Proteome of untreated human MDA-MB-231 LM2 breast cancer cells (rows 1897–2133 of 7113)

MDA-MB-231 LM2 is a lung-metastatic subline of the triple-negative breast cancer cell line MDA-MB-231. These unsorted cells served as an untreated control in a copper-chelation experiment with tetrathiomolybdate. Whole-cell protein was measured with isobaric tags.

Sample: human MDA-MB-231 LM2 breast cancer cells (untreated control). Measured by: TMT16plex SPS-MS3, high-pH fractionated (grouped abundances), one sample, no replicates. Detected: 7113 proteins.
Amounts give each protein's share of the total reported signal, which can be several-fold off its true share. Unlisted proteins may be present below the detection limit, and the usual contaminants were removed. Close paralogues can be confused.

CDV3 (Protein CDV3 homolog) [Q9UKY7]: 0.015%; RIOX2 (Ribosomal oxygenase 2) [Q8IUF8]: 0.015%; GNL1 (Guanine nucleotide-binding protein-like 1) [P36915]: 0.015%; BAG5 (BCL2-associated athanogene 5) [A0A024R6M6]: 0.015%; UFSP2 (Ufm1-specific protease 2) [Q9NUQ7]: 0.015%; SUZ12 (Polycomb protein SUZ12) [Q15022]: 0.015%; RBM6 (cDNA FLJ76888, highly similar to Homo sapiens RNA binding motif protein 6 (RBM6), mRNA) [A8K6Q4]: 0.015%; S100A16 (Protein S100-A16) [Q96FQ6]: 0.015%; LMAN2 (cDNA FLJ75774, highly similar to Homo sapiens lectin, mannose-binding 2 (LMAN2), mRNA) [A8K7T4]: 0.015%; RRP1B (Ribosomal RNA processing protein 1 homolog B) [Q14684]: 0.015%.
FTH1 (Ferritin) [Q6NS36]: 0.015%; CHML (Rab proteins geranylgeranyltransferase component A 2) [P26374]: 0.015%; UBE2S (Ubiquitin-conjugating enzyme E2 S) [Q16763]: 0.015%; PRPSAP2 (Phosphoribosyl pyrophosphate synthase-associated protein 2) [O60256]: 0.015%; MTHFD1L (Monofunctional C1-tetrahydrofolate synthase, mitochondrial) [A0A087WVM4]: 0.015%; IPO8 (Importin-8) [O15397]: 0.015%; ANTXR2 (Anthrax toxin receptor 2) [P58335]: 0.015%; SLC4A7 (Sodium bicarbonate cotransporter 3) [Q9Y6M7]: 0.015%; NUP88 (Nuclear pore complex protein Nup88) [Q99567]: 0.015%; DRG2 (Developmentally-regulated GTP-binding protein 2) [P55039]: 0.015%.
UPF2 (Regulator of nonsense transcripts 2) [Q9HAU5]: 0.015%; RBPJ (Recombining binding protein suppressor of hairless) [Q06330]: 0.015%; ARL2 (ADP-ribosylation factor-like 2) [Q53YD8]: 0.015%; ZC3H11A (cDNA FLJ58196, highly similar to Zinc finger CCCH domain-containing protein 11A) [B4DLG2]: 0.015%; CCDC6 (Coiled-coil domain-containing protein 6) [Q16204]: 0.015%; CARMIL1 (F-actin-uncapping protein LRRC16A) [Q5VZK9]: 0.015%; PEPD (Xaa-Pro dipeptidase) [P12955]: 0.015%; NCBP3 (Nuclear cap-binding protein subunit 3) [Q53F19]: 0.015%; INTS13 (Integrator complex subunit 13) [Q9NVM9]: 0.015%; SIN3B (Paired amphipathic helix protein Sin3b) [O75182]: 0.015%.
PNPT1 (Polyribonucleotide nucleotidyltransferase 1, mitochondrial) [Q8TCS8]: 0.015%; ZFYVE1 (Zinc finger FYVE domain-containing protein 1) [G3V5N8]: 0.015%; EIF3K (Eukaryotic translation initiation factor 3 subunit K) [Q9UBQ5]: 0.015%; KIFC3 (Kinesin-like protein) [F5H3M2]: 0.015%; HMGB3 (High mobility group protein B3) [O15347]: 0.015%; MARK2 (Non-specific serine/threonine protein kinase) [A0A024R5B2]: 0.015%; SEL1L (Protein sel-1 homolog 1) [Q9UBV2]: 0.015%; POFUT1 (GDP-fucose protein O-fucosyltransferase 1) [Q9H488]: 0.015%; PSPH (Phosphoserine phosphatase, isoform CRA_b) [A0A024RDL9]: 0.015%; DCAF13 (DDB1- and CUL4-associated factor 13) [A0A087WT20]: 0.015%.
MOGS (Mannosyl-oligosaccharide glucosidase) [Q13724]: 0.015%; RPS11 (Small ribosomal subunit protein uS17) [P62280]: 0.015%; DLG1 (Disks large homolog 1) [Q12959]: 0.015%; WDR18 (WD repeat-containing protein 18) [Q9BV38]: 0.015%; LAMB3 (Laminin subunit beta-3) [Q13751]: 0.015%; RAB2A (RAB2, member RAS oncogene family, isoform CRA_a) [A0A024R7V6]: 0.015%; PRKAG1 (5'-AMP-activated protein kinase subunit gamma-1) [P54619]: 0.015%; PSMB1 (Proteasome subunit beta type-1) [P20618]: 0.015%; PES1 (Pescadillo homolog) [B5MCF9]: 0.015%; SUN2 (cDNA FLJ55508, highly similar to Sad1/unc-84-like protein 2) [B4E2A6]: 0.015%.
ARPC4 (Actin-related protein 2/3 complex subunit 4) [P59998]: 0.015%; RETSAT (All-trans-retinol 13,14-reductase) [Q6NUM9]: 0.015%; NCEH1 (Arylacetamide deacetylase-like 1) [A0A0R4J2G3]: 0.015%; MEPCE (7SK snRNA methylphosphate capping enzyme) [Q7L2J0]: 0.015%; ME1 (NADP-dependent malic enzyme) [P48163]: 0.015%; POLD3 (cDNA, FLJ79269, highly similar to DNA polymerase subunit delta 3) [B7ZAQ5]: 0.015%; DYNLL1 (Dynein light chain) [Q6FGH9]: 0.015%; LNPEP (Leucyl-cystinyl aminopeptidase) [Q9UIQ6]: 0.015%; CHCHD3 (MICOS complex subunit) [C9JRZ6]: 0.015%; MAP2K2 (Dual specificity mitogen-activated protein kinase kinase 2) [P36507]: 0.015%.
RALY (RNA-binding protein Raly) [Q9UKM9]: 0.015%; SH3PXD2B (SH3 and PX domain-containing protein 2B) [A1X283]: 0.015%; NSRP1 (Coiled-coil domain containing 55, isoform CRA_a) [A0A024QZ33]: 0.015%; ELP6 (Elongator complex protein 6) [Q0PNE2]: 0.015%; STAT2 (Signal transducer and activator of transcription) [R9QDY7]: 0.015%; CSNK2A1 (Casein kinase II subunit alpha) [E7EU96]: 0.015%; ATP2C1 (Calcium-transporting ATPase type 2C member 1) [P98194]: 0.015%; CAVIN2 (Caveolae-associated protein 2) [O95810]: 0.015%; NPC1 (NPC intracellular cholesterol transporter 1) [O15118]: 0.015%; GFM1 (Elongation factor G, mitochondrial) [E5KND7]: 0.015%.
PAXBP1 (PAX3- and PAX7-binding protein 1) [Q9Y5B6]: 0.015%; CCNB1 (G2/mitotic-specific cyclin-B1) [P14635]: 0.015%; TANC2 (Protein TANC2) [Q9HCD6]: 0.015%; HMOX2 (Heme oxygenase) [Q6IBP2]: 0.015%; RAB12 (Ras-related protein Rab-12) [A0A3B3ITT1]: 0.015%; HECTD4 (Probable E3 ubiquitin-protein ligase HECTD4) [J3KPF0]: 0.015%; NUB1 (NEDD8 ultimate buster 1) [Q9Y5A7]: 0.015%; GLB1 (Beta-galactosidase) [P16278]: 0.015%; RBBP7 (RBBP7 protein) [Q6FHQ0]: 0.015%; VPS45 (Vacuolar protein sorting-associated protein 45) [Q9NRW7]: 0.015%.
REPS1 (RalBP1-associated Eps domain-containing protein 1) [Q96D71]: 0.015%; ALYREF (THO complex subunit 4) [E9PB61]: 0.015%; HEATR3 (HEAT repeat-containing protein 3) [Q7Z4Q2]: 0.015%; TRAF2 (TNF receptor-associated factor 2) [Q12933]: 0.015%; DCTN3 (Dynactin subunit 3) [O75935]: 0.015%; STX5 (Syntaxin-5) [Q13190]: 0.015%; SPG20 (cDNA FLJ75882, highly similar to Homo sapiens spastic paraplegia 20, spartin (Troyer syndrome) (SPG20), mRNA) [A8K6Q9]: 0.015%; KYNU (Kynureninase) [Q16719]: 0.015%; SRPK2 (SRSF protein kinase 2) [P78362]: 0.015%; NELFE (Negative elongation factor E) [P18615]: 0.015%.
GPX1 (Glutathione peroxidase) [A0A087WUQ6]: 0.015%; CYCS (Cytochrome c) [C9JFR7]: 0.015%; GATAD2B (Transcriptional repressor p66-beta) [Q8WXI9]: 0.015%; PSMD8 (26S proteasome non-ATPase regulatory subunit 8) [P48556]: 0.015%; BUB1B (Mitotic checkpoint serine/threonine-protein kinase BUB1 beta) [O60566]: 0.015%; UBLCP1 (Ubiquitin-like domain-containing CTD phosphatase 1) [Q8WVY7]: 0.015%; ARFGAP2 (ADP-ribosylation factor GTPase-activating protein 2) [Q8N6H7]: 0.015%; ASPM (Abnormal spindle-like microcephaly-associated protein) [Q8IZT6]: 0.015%; MKRN2 (E3 ubiquitin-protein ligase makorin-2) [Q9H000]: 0.015%; CCDC47 (PAT complex subunit CCDC47) [Q96A33]: 0.015%.
SMU1 (WD40 repeat-containing protein SMU1) [A0MNN4]: 0.015%; ACSL1 (cDNA FLJ76467, highly similar to Homo sapiens acyl-CoA synthetase long-chain family member 1 (ACSL1), mRNA) [A8K9T3]: 0.015%; CDKAL1 (Threonylcarbamoyladenosine tRNA methylthiotransferase) [Q5VV42]: 0.015%; UBAP2 (Ubiquitin-associated protein 2) [Q5T6F2]: 0.015%; CLPX (ClpX caseinolytic peptidase X homolog (E. coli), isoform CRA_a) [A0A024R5X7]: 0.015%; FANCI (Fanconi anemia group I protein) [Q9NVI1]: 0.014%; H3BN98 (40S ribosomal protein S15a): 0.014%; MEMO1 [A8K3Y8]: 0.014%; SEC62 (Translocation protein SEC62) [Q99442]: 0.014%; CELF2 (CUGBP Elav-like family member 2) [E9PC62]: 0.014%.
PTGR2 (Epididymis secretory protein Li 298) [V9HW32]: 0.014%; GYS1 (Glycogen [starch] synthase, muscle) [P13807]: 0.014%; PRMT3 (Protein arginine N-methyltransferase 3) [O60678]: 0.014%; ATG3 (Ubiquitin-like-conjugating enzyme ATG3) [Q9NT62]: 0.014%; DOCK4 (Dedicator of cytokinesis 4) [Q149N6]: 0.014%; SFXN1 (Sideroflexin-1) [Q9H9B4]: 0.014%; CDK7 (Cyclin-dependent kinase 7) [P50613]: 0.014%; KYAT3 (Kynurenine--oxoglutarate transaminase 3) [Q6YP21]: 0.014%; SPECC1 (Cytospin-B) [Q5M775]: 0.014%; CTSB (Cathepsin B) [P07858]: 0.014%.
RRS1 (Ribosome biogenesis regulatory protein homolog) [Q15050]: 0.014%; AIFM2 (Ferroptosis suppressor protein 1) [Q9BRQ8]: 0.014%; ADRM1 (Proteasomal ubiquitin receptor ADRM1) [Q16186]: 0.014%; MAVS (Mitochondrial antiviral-signaling protein) [Q7Z434]: 0.014%; ETFB (Electron transfer flavoprotein subunit beta) [P38117]: 0.014%; TRMT6 (tRNA (adenine(58)-N(1))-methyltransferase non-catalytic subunit TRM6) [Q9UJA5]: 0.014%; TIMELESS (Protein timeless homolog) [Q9UNS1]: 0.014%; UBXN7 (UBX domain-containing protein 7) [O94888]: 0.014%; CDC16 (Cell division cycle protein 16 homolog) [Q13042]: 0.014%; TBK1 (Serine/threonine-protein kinase TBK1) [Q9UHD2]: 0.014%.
SF3A2 (SF3A2 protein) [Q05DF2]: 0.014%; SUCLG2 (Succinate--CoA ligase [GDP-forming] subunit beta, mitochondrial) [Q96I99]: 0.014%; DHX16 (DBP2 protein) [Q5SQH4]: 0.014%; CS (Citrate synthase) [A0A024RB75]: 0.014%; HACL1 (2-hydroxyacyl-CoA lyase 1) [Q9UJ83]: 0.014%; DDX54 (ATP-dependent RNA helicase DDX54) [Q8TDD1]: 0.014%; SLC25A3 (cDNA, FLJ96465, highly similar to Homo sapiens solute carrier family 25 (mitochondrial carrier) [B2RE88]: 0.014%; TM9SF4 (Transmembrane 9 superfamily member) [A0A0C4DFM1]: 0.014%; ARF6 (ADP-ribosylation factor 6) [P62330]: 0.014%; ARFIP1 (Arfaptin-1) [P53367]: 0.014%.
EXOSC9 (Exosome complex component RRP45) [Q06265]: 0.014%; CASP8 (Caspase-8) [Q14790]: 0.014%; SRFBP1 (Serum response factor-binding protein 1) [Q8NEF9]: 0.014%; GRB2 (cDNA FLJ33691 fis, clone BRAWH2002976, highly similar to GROWTH FACTOR RECEPTOR-BOUND PROTEIN 2) [B3KR50]: 0.014%; CACTIN (Splicing factor Cactin) [Q8WUQ7]: 0.014%; NXN (Nucleoredoxin) [Q6DKJ4]: 0.014%; NMI (N-myc-interactor) [Q13287]: 0.014%; ARL1 (ADP-ribosylation factor-like protein 1) [P40616]: 0.014%; TNFAIP2 (Tumor necrosis factor alpha-induced protein 2) [Q03169]: 0.014%; RNASEH2B (Ribonuclease H2 subunit B) [Q5TBB1]: 0.014%.
TTLL12 (Tubulin tyrosine ligase-like family, member 12, isoform CRA_a) [A0A024R4U3]: 0.014%; KIAA1143 (KIAA1143, isoform CRA_a) [A0A024R2T2]: 0.014%; STK4 (Serine/threonine-protein kinase 4) [Q13043]: 0.014%; HADH (Testis secretory sperm-binding protein Li 203a) [A0A140VK76]: 0.014%; BYSL (Bystin) [Q13895]: 0.014%; PCYT2 (Ethanolamine-phosphate cytidylyltransferase) [Q99447]: 0.014%; KANK2 (KN motif and ankyrin repeat domain-containing protein 2) [Q63ZY3]: 0.014%; KIAA1609 (KIAA1609 protein, isoform CRA_a) [D3DUL8]: 0.014%; TAF7 (Transcription initiation factor TFIID subunit 7) [Q15545]: 0.014%; WDR77 (Testis tissue sperm-binding protein Li 44a) [A0A024R0H7]: 0.014%.
AP1M1 (cDNA FLJ14622 fis, clone NT2RP2000147, highly similar to Adaptor-related protein complex 1 mu-1 subunit) [B3KNH5]: 0.014%; HMCES (Abasic site processing protein HMCES) [Q96FZ2]: 0.014%; NCSTN (Nicastrin) [Q92542]: 0.014%; MRPS9 (Small ribosomal subunit protein uS9m) [P82933]: 0.014%; CNOT2 (CCR4-NOT transcription complex subunit 2) [F8VV52]: 0.014%; NIT2 (Omega-amidase NIT2) [Q9NQR4]: 0.014%; UEVLD (Ubiquitin-conjugating enzyme E2 variant 3) [Q8IX04]: 0.014%; ACBD3 (Acyl-Coenzyme A binding domain containing 3, isoform CRA_a) [A0A024R3P9]: 0.014%; CNOT10 (CCR4-NOT transcription complex subunit 10) [Q9H9A5]: 0.014%; BLVRA (Biliverdin reductase A) [A0A140VJF4]: 0.014%.
TUBG1 (Tubulin gamma-1 chain) [P23258]: 0.014%; SHMT1 (Serine hydroxymethyltransferase, cytosolic) [P34896]: 0.014%; FKBP8 (Peptidylprolyl isomerase) [A0A024R7P2]: 0.014%; TBC1D10B (TBC1 domain family member 10B) [Q4KMP7]: 0.014%; RBM28 (RNA binding motif protein 28 isoform 1) [A0A024R753]: 0.014%; GLO1 (Lactoylglutathione lyase) [Q04760]: 0.014%; MAP2K4 (Dual specificity mitogen-activated protein kinase kinase 4) [P45985]: 0.014%; APBB1IP (Amyloid beta A4 precursor protein-binding family B member 1-interacting protein) [Q7Z5R6]: 0.014%; NDUFS1 (Mitochondrial NADH-ubiquinone oxidoreductase 75 kDa subunit) [E5KRK5]: 0.014%; EVPL (Envoplakin, isoform CRA_a) [A0A024R8L8]: 0.014%.
UBE2I (SUMO-conjugating enzyme UBC9) [P63279]: 0.014%; HLA-A (HLA class I histocompatibility antigen, A alpha chain) [P04439]: 0.014%; CPSF3 (Cleavage and polyadenylation specificity factor subunit 3) [Q9UKF6]: 0.014%; PRKRA (Interferon-inducible double-stranded RNA-dependent protein kinase activator A) [O75569]: 0.014%; ACOT2 (Acyl-coenzyme A thioesterase 2, mitochondrial) [P49753]: 0.014%; COPS3 (COP9 signalosome complex subunit 3) [Q9UNS2]: 0.014%; BCR (Breakpoint cluster region protein) [P11274]: 0.014%; GNB2 (Guanine nucleotide-binding protein G(I)/G(S)/G(T) subunit beta-2) [P62879]: 0.014%; SFSWAP (Splicing factor, suppressor of white-apricot homolog) [Q12872]: 0.014%; FARSA (Phenylalanine--tRNA ligase alpha subunit) [K7ER00]: 0.014%.
AFF4 (AF4/FMR2 family member 4) [Q9UHB7]: 0.014%; GLTP (Glycolipid transfer protein) [Q9NZD2]: 0.014%; PRDX2 (cDNA FLJ60461, highly similar to Peroxiredoxin-2) [B4DF70]: 0.014%; FAM98B (Protein FAM98B) [Q52LJ0]: 0.014%; BRAP (BRCA1-associated protein) [J3KNN7]: 0.014%; TBCA (Tubulin-specific chaperone A) [Q6FGD7]: 0.014%; COIL (Coilin) [P38432]: 0.014%; GBA (Glucosylceramidase) [A0A0G2JLB3]: 0.014%; KDM5A (Lysine-specific demethylase 5A) [P29375]: 0.014%; PTGR1 (Leukotriene B4 12-hydroxydehydrogenase, isoform CRA_a) [A0A024R172]: 0.014%.
EMC8 (COX4 neighbor, isoform CRA_a) [Q53Y03]: 0.014%; PIBF1 (PIBF1 protein) [Q4G0R1]: 0.014%; SNX27 (Sorting nexin-27) [Q96L92]: 0.014%; GNPDA1 (Glucosamine-6-phosphate deaminase 1) [P46926]: 0.014%; AGTPBP1 (Cytosolic carboxypeptidase 1) [Q9UPW5]: 0.014%; GABARAP (cDNA, FLJ92494, highly similar to Homo sapiens GABA(A) receptor-associated protein (GABARAP), mRNA) [B2R5J1]: 0.014%; GBP1 (Guanylate binding protein 1) [Q5D1D5]: 0.014%; RPL35A (Large ribosomal subunit protein eL33) [P18077]: 0.014%; CSNK2B (Casein kinase II subunit beta) [N0E4C7]: 0.014%; FIBP (Acidic fibroblast growth factor intracellular-binding protein) [O43427]: 0.014%.
CCDC50 (Coiled-coil domain-containing protein 50) [Q8IVM0]: 0.014%; ZWILCH (Protein zwilch homolog) [Q9H900]: 0.014%; CDC45 (Cell division control protein 45 homolog) [O75419]: 0.014%; NNMT (NNMT protein) [Q6FH49]: 0.014%; SUCLA2 (Succinate--CoA ligase [ADP-forming] subunit beta, mitochondrial) [Q9P2R7]: 0.014%; IST1 (IST1 homolog) [P53990]: 0.014%; HADHB (Trifunctional enzyme subunit beta, mitochondrial) [P55084]: 0.014%; DDOST (Dolichyl-diphosphooligosaccharide--protein glycosyltransferase 48 kDa subunit) [P39656]: 0.014%; CYB5R3 (NADH-cytochrome b5 reductase) [A0A024R4X0]: 0.014%; VDAC3 (Non-selective voltage-gated ion channel VDAC3) [Q9Y277]: 0.014%.
ITM2B (cDNA FLJ20496 fis, clone KAT08729) [Q9NX12]: 0.014%; ASNA1 [A0A087WXS7]: 0.014%; DLGAP4 (Disks large-associated protein 4) [Q9Y2H0]: 0.014%; STRN (Striatin) [O43815]: 0.014%; ARHGAP10 (Rho GTPase-activating protein 10) [A0A2X0SFB3]: 0.014%; CRTAP (cDNA FLJ10772 fis, clone NT2RP4000243, highly similar to Cartilage-associated protein) [B3KME2]: 0.014%; EXOC3 (Exocyst complex component 3, isoform CRA_a) [A0A024QYZ6]: 0.014%; NUP62 (Nuclear pore glycoprotein p62) [P37198]: 0.014%; RPL18 (60S ribosomal protein L18) [G3V203]: 0.014%; NR2F2 (Nuclear receptor subfamily 2, group F, member 2, isoform CRA_a) [F1D8R0]: 0.014%.
DUSP4 (Dual specificity protein phosphatase 4) [Q13115]: 0.014%; ANKLE2 (Ankyrin repeat and LEM domain-containing protein 2) [Q86XL3]: 0.014%; PTPN9 (Tyrosine-protein phosphatase non-receptor type 9) [A0A0A0MR09]: 0.014%; SORD (Epididymis secretory sperm binding protein Li 95n) [V9HW89]: 0.014%; RELCH (RAB11-binding protein RELCH) [A0A2R8Y566]: 0.014%; NUBP1 (Cytosolic Fe-S cluster assembly factor NUBP1) [P53384]: 0.014%; SIPA1L1 (Signal-induced proliferation-associated 1-like protein 1) [O43166]: 0.014%.